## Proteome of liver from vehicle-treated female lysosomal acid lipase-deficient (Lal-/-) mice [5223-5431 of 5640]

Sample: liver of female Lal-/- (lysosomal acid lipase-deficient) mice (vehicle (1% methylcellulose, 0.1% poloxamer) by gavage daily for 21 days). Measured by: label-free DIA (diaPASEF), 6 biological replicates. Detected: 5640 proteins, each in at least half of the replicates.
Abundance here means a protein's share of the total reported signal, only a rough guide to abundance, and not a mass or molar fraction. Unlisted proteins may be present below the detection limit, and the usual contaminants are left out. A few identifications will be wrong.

| Rank | Gene name | Description | Share (ppm) | Found in |
| --- | --- | --- | --- | --- |
| 5223 | Lyar | Cell growth-regulating nucleolar protein | 6.8 | 6/6 |
| 5224 | Pak1ip1 | p21-activated protein kinase-interacting protein 1 | 6.8 | 6/6 |
| 5225 | Znf385a | Zinc finger protein 385A | 6.8 | 6/6 |
| 5226 | Pgs1 | CDP-diacylglycerol--glycerol-3-phosphate 3-phosphatidyltransferase, mitochondrial | 6.8 | 6/6 |
| 5227 | Lipe | Hormone-sensitive lipase | 6.8 | 6/6 |
| 5228 | Dennd3 | DENN domain-containing protein 3 | 6.8 | 6/6 |
| 5229 | Pus7l | Pseudouridylate synthase PUS7L | 6.8 | 6/6 |
| 5230 | Nf1 | Neurofibromin | 6.8 | 6/6 |
| 5231 | Kifbp | KIF-binding protein | 6.8 | 5/6 |
| 5232 | Grk5 | G protein-coupled receptor kinase 5 | 6.8 | 6/6 |
| 5233 | Otud4 | OTU domain-containing protein 4 | 6.8 | 6/6 |
| 5234 | Sp100 | Nuclear autoantigen Sp-100 | 6.8 | 6/6 |
| 5235 | Timm8b | Mitochondrial import inner membrane translocase subunit Tim8 B | 6.8 | 4/6 |
| 5236 | Bfar | Bifunctional apoptosis regulator | 6.8 | 5/6 |
| 5237 | Phactr4 | Phosphatase and actin regulator 4 | 6.8 | 6/6 |
| 5238 | Fstl1 | Follistatin-related protein 1 | 6.8 | 6/6 |
| 5239 | Map3k7 | Mitogen-activated protein kinase kinase kinase 7 | 6.8 | 6/6 |
| 5240 | Seh1l | Nucleoporin SEH1 | 6.8 | 6/6 |
| 5241 | Ints3 | Integrator complex subunit 3 | 6.8 | 6/6 |
| 5242 | Lmbrd2 | G-protein coupled receptor-associated protein LMBRD2 | 6.8 | 6/6 |
| 5243 | F12 | Coagulation factor XII | 6.7 | 6/6 |
| 5244 | Pank2 | Pantothenate kinase 2, mitochondrial | 6.7 | 6/6 |
| 5245 | Hat1 | Histone acetyltransferase type B catalytic subunit | 6.7 | 6/6 |
| 5246 | P01630 | Ig kappa chain V-II region 7S34.1 | 6.7 | 6/6 |
| 5247 | Slc47a1 | Multidrug and toxin extrusion protein 1 | 6.7 | 5/6 |
| 5248 | Sco1 | Protein SCO1 homolog, mitochondrial | 6.7 | 6/6 |
| 5249 | Cnot6 | CCR4-NOT transcription complex subunit 6 | 6.7 | 5/6 |
| 5250 | Pld2 | Phospholipase D2 | 6.7 | 6/6 |
| 5251 | Dhx32 | Putative pre-mRNA-splicing factor ATP-dependent RNA helicase DHX32 | 6.7 | 6/6 |
| 5252 | Slc25a32 | Solute carrier family 25 member 32 | 6.7 | 6/6 |
| 5253 | Dus3l | tRNA-dihydrouridine(47) synthase [NAD(P)(+)]-like | 6.7 | 6/6 |
| 5254 | P01671 | Ig kappa chain V-III region PC 7175 | 6.7 | 6/6 |
| 5255 | Etfrf1 | Electron transfer flavoprotein regulatory factor 1 | 6.6 | 6/6 |
| 5256 | Nmes1 | Normal mucosa of esophagus-specific gene 1 protein | 6.6 | 6/6 |
| 5257 | Blm | RecQ-like DNA helicase BLM | 6.6 | 6/6 |
| 5258 | Stim2 | Stromal interaction molecule 2 | 6.6 | 6/6 |
| 5259 | Slc43a2 | Large neutral amino acids transporter small subunit 4 | 6.6 | 6/6 |
| 5260 | Marco | Macrophage receptor MARCO | 6.6 | 5/6 |
| 5261 | Pkp4 | Plakophilin-4 | 6.6 | 6/6 |
| 5262 | Gnl2 | Nucleolar GTP-binding protein 2 | 6.6 | 6/6 |
| 5263 | Pex13 | Peroxisomal membrane protein PEX13 | 6.6 | 6/6 |
| 5264 | Mettl15 | 12S rRNA N(4)-cytidine methyltransferase METTL15 | 6.6 | 6/6 |
| 5265 | Rusf1 | RUS family member 1 | 6.6 | 6/6 |
| 5266 | Stra6l | Stimulated by retinoic acid gene 6 protein-like | 6.5 | 5/6 |
| 5267 | Ulk3 | Serine/threonine-protein kinase ULK3 | 6.5 | 5/6 |
| 5268 | Rrp7a | Ribosomal RNA-processing protein 7 homolog A | 6.5 | 6/6 |
| 5269 | Pdlim2 | PDZ and LIM domain protein 2 | 6.5 | 6/6 |
| 5270 | Angel2 | Protein angel homolog 2 | 6.5 | 6/6 |
| 5271 | Fbxw11 | F-box/WD repeat-containing protein 11 | 6.5 | 5/6 |
| 5272 | Dock4 | Dedicator of cytokinesis protein 4 | 6.5 | 6/6 |
| 5273 | Rab20 | Ras-related protein Rab-20 | 6.5 | 5/6 |
| 5274 | Crybg3 | Beta/gamma crystallin domain-containing protein 3 | 6.5 | 4/6 |
| 5275 | Anapc1 | Anaphase-promoting complex subunit 1 | 6.5 | 6/6 |
| 5276 | Igsf6 | Immunoglobulin superfamily member 6 | 6.5 | 6/6 |
| 5277 | Znf830 | Zinc finger protein 830 | 6.5 | 6/6 |
| 5278 | Krit1 | Krev interaction trapped protein 1 | 6.5 | 5/6 |
| 5279 | Mon1a | Vacuolar fusion protein MON1 homolog A | 6.5 | 5/6 |
| 5280 | Anapc5 | Anaphase-promoting complex subunit 5 | 6.5 | 6/6 |
| 5281 | Camk1d | Calcium/calmodulin-dependent protein kinase type 1D | 6.5 | 6/6 |
| 5282 | Tgfbr2 | TGF-beta receptor type-2 | 6.5 | 5/6 |
| 5283 | Xiap | E3 ubiquitin-protein ligase XIAP | 6.4 | 6/6 |
| 5284 | Dgke | Diacylglycerol kinase epsilon | 6.4 | 6/6 |
| 5285 | Abcc9 | ATP-binding cassette sub-family C member 9 | 6.4 | 6/6 |
| 5286 | Spart | Spartin | 6.4 | 6/6 |
| 5287 | Plcl2 | Inactive phospholipase C-like protein 2 | 6.4 | 6/6 |
| 5288 | Mta3 | Metastasis-associated protein MTA3 | 6.4 | 6/6 |
| 5289 | Cdh13 | Cadherin-13 | 6.4 | 6/6 |
| 5290 | Lrrc8c | Volume-regulated anion channel subunit LRRC8C | 6.4 | 6/6 |
| 5291 | Nat9 | Alpha/beta-tubulin-N-acetyltransferase 9 | 6.4 | 5/6 |
| 5292 | Gtpbp10 | GTP-binding protein 10 | 6.4 | 6/6 |
| 5293 | TCAIM | T-cell activation inhibitor, mitochondrial | 6.4 | 6/6 |
| 5294 | Arhgap42 | Rho GTPase-activating protein 42 | 6.4 | 6/6 |
| 5295 | Cog8 | Conserved oligomeric Golgi complex subunit 8 | 6.3 | 5/6 |
| 5296 | Slc25a44 | Solute carrier family 25 member 44 | 6.3 | 4/6 |
| 5297 | Rfc1 | Replication factor C subunit 1 | 6.3 | 6/6 |
| 5298 | Trim65 | E3 ubiquitin-protein ligase TRIM65 | 6.3 | 6/6 |
| 5299 | Card11 | Caspase recruitment domain-containing protein 11 | 6.3 | 5/6 |
| 5300 | Srek1 | Splicing regulatory glutamine/lysine-rich protein 1 | 6.3 | 6/6 |
| 5301 | Mak16 | Protein MAK16 homolog | 6.3 | 6/6 |
| 5302 | Ankib1 | Ankyrin repeat and IBR domain-containing protein 1 | 6.3 | 5/6 |
| 5303 | Sestd1 | SEC14 domain and spectrin repeat-containing protein 1 | 6.3 | 6/6 |
| 5304 | Abhd2 | Monoacylglycerol lipase ABHD2 | 6.3 | 5/6 |
| 5305 | Vps37c | Vacuolar protein sorting-associated protein 37C | 6.2 | 6/6 |
| 5306 | Ppp1r10 | Serine/threonine-protein phosphatase 1 regulatory subunit 10 | 6.2 | 6/6 |
| 5307 | Atad2 | ATPase family AAA domain-containing protein 2 | 6.2 | 5/6 |
| 5308 | Ric1 | Guanine nucleotide exchange factor subunit RIC1 | 6.2 | 4/6 |
| 5309 | Polr2d | DNA-directed RNA polymerase II subunit RPB4 | 6.2 | 5/6 |
| 5310 | Hps3 | BLOC-2 complex member HPS3 | 6.2 | 5/6 |
| 5311 | Mrpl20 | Large ribosomal subunit protein bL20m | 6.2 | 6/6 |
| 5312 | Rbpj | Recombining binding protein suppressor of hairless | 6.2 | 6/6 |
| 5313 | Synrg | Synergin gamma | 6.2 | 6/6 |
| 5314 | Wtap | Pre-mRNA-splicing regulator WTAP | 6.2 | 6/6 |
| 5315 | Tdrp | Testis development-related protein | 6.2 | 6/6 |
| 5316 | Retreg3 | Reticulophagy regulator 3 | 6.1 | 6/6 |
| 5317 | Mindy2 | Ubiquitin carboxyl-terminal hydrolase MINDY-2 | 6.1 | 6/6 |
| 5318 | Nkiras2 | NF-kappa-B inhibitor-interacting Ras-like protein 2 | 6.1 | 5/6 |
| 5319 | Cwc15 | Spliceosome-associated protein CWC15 homolog | 6.1 | 6/6 |
| 5320 | Rgp1 | RAB6A-GEF complex partner protein 2 | 6.1 | 6/6 |
| 5321 | Myo5b | Unconventional myosin-Vb | 6.1 | 5/6 |
| 5322 | Slc35d1 | Nucleotide sugar transporter SLC35D1 | 6.1 | 5/6 |
| 5323 | Ctc1 | CST complex subunit CTC1 | 6 | 5/6 |
| 5324 | Magix | PDZ domain-containing protein MAGIX | 6 | 5/6 |
| 5325 | Ehbp1l1 | EH domain-binding protein 1-like protein 1 | 6 | 6/6 |
| 5326 | Phaf1 | Phagosome assembly factor 1 | 6 | 6/6 |
| 5327 | Trafd1 | TRAF-type zinc finger domain-containing protein 1 | 6 | 6/6 |
| 5328 | Pde6d | Retinal rod rhodopsin-sensitive cGMP 3',5'-cyclic phosphodiesterase subunit delta | 6 | 6/6 |
| 5329 | Rps6ka5 | Ribosomal protein S6 kinase alpha-5 | 6 | 5/6 |
| 5330 | Tbc1d20 | TBC1 domain family member 20 | 5.9 | 6/6 |
| 5331 | Hspa12a | Heat shock 70 kDa protein 12A | 5.9 | 5/6 |
| 5332 | Mto1 | 5-taurinomethyluridine-[tRNA] synthase subunit MTO1, mitochondrial | 5.9 | 5/6 |
| 5333 | Pxk | PX domain-containing protein kinase-like protein | 5.9 | 6/6 |
| 5334 | Dnajc22 | DnaJ homolog subfamily C member 22 | 5.9 | 6/6 |
| 5335 | Ttc5 | Tetratricopeptide repeat protein 5 | 5.9 | 6/6 |
| 5336 | Mtcl2 | Microtubule cross-linking factor 2 | 5.9 | 6/6 |
| 5337 | Cd109 | CD109 antigen | 5.9 | 4/6 |
| 5338 | Akap9 | A-kinase anchor protein 9 | 5.9 | 6/6 |
| 5339 | Atf7ip | Activating transcription factor 7-interacting protein 1 | 5.9 | 6/6 |
| 5340 | Rasal3 | RAS protein activator like-3 | 5.9 | 6/6 |
| 5341 | Tppp | Tubulin polymerization-promoting protein | 5.9 | 6/6 |
| 5342 | Wdr4 | tRNA (guanine-N(7)-)-methyltransferase non-catalytic subunit WDR4 | 5.9 | 5/6 |
| 5343 | Mcm3ap | Germinal-center associated nuclear protein | 5.8 | 5/6 |
| 5344 | Amy1 | Alpha-amylase 1 | 5.8 | 6/6 |
| 5345 | Rbpms2 | RNA-binding protein with multiple splicing 2 | 5.8 | 5/6 |
| 5346 | Bco2 | Carotenoid-cleaving dioxygenase, mitochondrial | 5.8 | 5/6 |
| 5347 | Nt5c3b | 7-methylguanosine phosphate-specific 5'-nucleotidase | 5.8 | 6/6 |
| 5348 | Atp8b1 | Phospholipid-transporting ATPase IC | 5.8 | 6/6 |
| 5349 | Map3k20 | Mitogen-activated protein kinase kinase kinase 20 | 5.8 | 6/6 |
| 5350 | Aff4 | AF4/FMR2 family member 4 | 5.8 | 6/6 |
| 5351 | Med24 | Mediator of RNA polymerase II transcription subunit 24 | 5.8 | 6/6 |
| 5352 | Adarb1 | Double-stranded RNA-specific editase 1 | 5.8 | 5/6 |
| 5353 | Rapgef2 | Rap guanine nucleotide exchange factor 2 | 5.7 | 5/6 |
| 5354 | Pola1 | DNA polymerase alpha catalytic subunit | 5.7 | 5/6 |
| 5355 | Tex10 | Testis-expressed protein 10 | 5.7 | 4/6 |
| 5356 | B4galt7 | Beta-1,4-galactosyltransferase 7 | 5.7 | 6/6 |
| 5357 | Cnot8 | CCR4-NOT transcription complex subunit 8 | 5.7 | 6/6 |
| 5358 | Treh | Trehalase | 5.7 | 4/6 |
| 5359 | Abi2 | Abl interactor 2 | 5.7 | 6/6 |
| 5360 | Lama2 | Laminin subunit alpha-2 | 5.7 | 6/6 |
| 5361 | Rgl1 | Ral guanine nucleotide dissociation stimulator-like 1 | 5.7 | 6/6 |
| 5362 | Ankrd28 | Serine/threonine-protein phosphatase 6 regulatory ankyrin repeat subunit A | 5.7 | 5/6 |
| 5363 | Sh2d4a | SH2 domain-containing protein 4A | 5.7 | 6/6 |
| 5364 | Med17 | Mediator of RNA polymerase II transcription subunit 17 | 5.6 | 6/6 |
| 5365 | Tubgcp4 | Gamma-tubulin complex component 4 | 5.6 | 6/6 |
| 5366 | Cdc23 | Cell division cycle protein 23 homolog | 5.6 | 6/6 |
| 5367 | Spp1 | Osteopontin | 5.6 | 5/6 |
| 5368 | Mtfr1l | Mitochondrial fission regulator 1-like | 5.6 | 5/6 |
| 5369 | Hspbp1 | Hsp70-binding protein 1 | 5.6 | 5/6 |
| 5370 | Nf2 | Merlin | 5.6 | 6/6 |
| 5371 | Rpusd3 | Mitochondrial mRNA pseudouridine synthase Rpusd3 | 5.6 | 6/6 |
| 5372 | Mlx | Max-like protein X | 5.6 | 4/6 |
| 5373 | Tprg1l | Tumor protein p63-regulated gene 1-like protein | 5.6 | 4/6 |
| 5374 | Exosc4 | Exosome complex component RRP41 | 5.6 | 6/6 |
| 5375 | Rel | Proto-oncogene c-Rel | 5.5 | 6/6 |
| 5376 | Trem2 | Triggering receptor expressed on myeloid cells 2 | 5.5 | 5/6 |
| 5377 | Parp10 | Protein mono-ADP-ribosyltransferase PARP10 | 5.5 | 6/6 |
| 5378 | Armcx3 | Armadillo repeat-containing X-linked protein 3 | 5.5 | 6/6 |
| 5379 | Marchf5 | E3 ubiquitin-protein ligase MARCHF5 | 5.5 | 4/6 |
| 5380 | Rnf31 | E3 ubiquitin-protein ligase RNF31 | 5.5 | 6/6 |
| 5381 | Pi4k2b | Phosphatidylinositol 4-kinase type 2-beta | 5.5 | 4/6 |
| 5382 | Ctnna2 | Catenin alpha-2 | 5.5 | 5/6 |
| 5383 | Sfr1 | Swi5-dependent recombination DNA repair protein 1 homolog | 5.5 | 6/6 |
| 5384 | Thrsp | Thyroid hormone-inducible hepatic protein | 5.5 | 5/6 |
| 5385 | Slc23a2 | Solute carrier family 23 member 2 | 5.5 | 5/6 |
| 5386 | Shroom2 | Protein Shroom2 | 5.5 | 5/6 |
| 5387 | Rgs1 | Regulator of G-protein signaling 1 | 5.5 | 5/6 |
| 5388 | Paxbp1 | PAX3- and PAX7-binding protein 1 | 5.4 | 6/6 |
| 5389 | Snx13 | Sorting nexin-13 | 5.4 | 5/6 |
| 5390 | Rnf11 | RING finger protein 11 | 5.4 | 5/6 |
| 5391 | Cdkal1 | Threonylcarbamoyladenosine tRNA methylthiotransferase | 5.4 | 5/6 |
| 5392 | Fabp3 | Fatty acid-binding protein, heart | 5.4 | 6/6 |
| 5393 | Nova1 | RNA-binding protein Nova-1 | 5.4 | 5/6 |
| 5394 | Ghdc | GH3 domain-containing protein | 5.4 | 6/6 |
| 5395 | Ip6k1 | Inositol hexakisphosphate kinase 1 | 5.4 | 5/6 |
| 5396 | Crebrf | CREB3 regulatory factor | 5.4 | 5/6 |
| 5397 | Cnot7 | CCR4-NOT transcription complex subunit 7 | 5.4 | 6/6 |
| 5398 | Hook1 | Protein Hook homolog 1 | 5.3 | 6/6 |
| 5399 | Slc7a8 | Large neutral amino acids transporter small subunit 2 | 5.3 | 6/6 |
| 5400 | Nedd4l | E3 ubiquitin-protein ligase NEDD4-like | 5.3 | 6/6 |
| 5401 | Mettl2 | tRNA N(3)-cytidine methyltransferase METTL2 | 5.3 | 6/6 |
| 5402 | Dhx36 | ATP-dependent DNA/RNA helicase DHX36 | 5.3 | 5/6 |
| 5403 | Msh6 | DNA mismatch repair protein Msh6 | 5.3 | 6/6 |
| 5404 | Fam83h | Protein FAM83H | 5.3 | 6/6 |
| 5405 | Ints2 | Integrator complex subunit 2 | 5.2 | 6/6 |
| 5406 | Luzp1 | Leucine zipper protein 1 | 5.2 | 6/6 |
| 5407 | Timm9 | Mitochondrial import inner membrane translocase subunit Tim9 | 5.2 | 4/6 |
| 5408 | Gpat3 | Glycerol-3-phosphate acyltransferase 3 | 5.2 | 4/6 |
| 5409 | Rab30 | Ras-related protein Rab-30 | 5.2 | 5/6 |
| 5410 | Tti1 | TELO2-interacting protein 1 homolog | 5.2 | 6/6 |
| 5411 | Slc2a3 | Solute carrier family 2, facilitated glucose transporter member 3 | 5.2 | 5/6 |
| 5412 | Pih1d1 | PIH1 domain-containing protein 1 | 5.2 | 6/6 |
| 5413 | Tnpo3 | Transportin-3 | 5.1 | 6/6 |
| 5414 | Q91WE4 | UPF0729 protein C18orf32 homolog | 5.1 | 6/6 |
| 5415 | Wwox | WW domain-containing oxidoreductase | 5.1 | 5/6 |
| 5416 | Lrrc41 | Leucine-rich repeat-containing protein 41 | 5.1 | 6/6 |
| 5417 | Nes | Nestin | 5.1 | 4/6 |
| 5418 | Dph1 | 2-(3-amino-3-carboxypropyl)histidine synthase subunit 1 | 5.1 | 5/6 |
| 5419 | Spon1 | Spondin-1 | 5.1 | 6/6 |
| 5420 | Tmem263 | Transmembrane protein 263 | 5.1 | 5/6 |
| 5421 | Nipbl | Nipped-B-like protein | 5 | 5/6 |
| 5422 | Zc3hc1 | Zinc finger C3HC-type protein 1 | 5 | 6/6 |
| 5423 | Mblac2 | Acyl-coenzyme A thioesterase MBLAC2 | 5 | 5/6 |
| 5424 | Mb | Myoglobin | 5 | 4/6 |
| 5425 | Urb1 | Nucleolar pre-ribosomal-associated protein 1 | 5 | 6/6 |
| 5426 | Med12 | Mediator of RNA polymerase II transcription subunit 12 | 5 | 5/6 |
| 5427 | Bak1 | Bcl-2 homologous antagonist/killer | 5 | 5/6 |
| 5428 | Mrpl54 | Large ribosomal subunit protein mL54 | 5 | 5/6 |
| 5429 | Gpn1 | GPN-loop GTPase 1 | 4.9 | 5/6 |
| 5430 | Pdlim3 | PDZ and LIM domain protein 3 | 4.9 | 6/6 |
| 5431 | Saraf | Store-operated calcium entry-associated regulatory factor | 4.9 | 5/6 |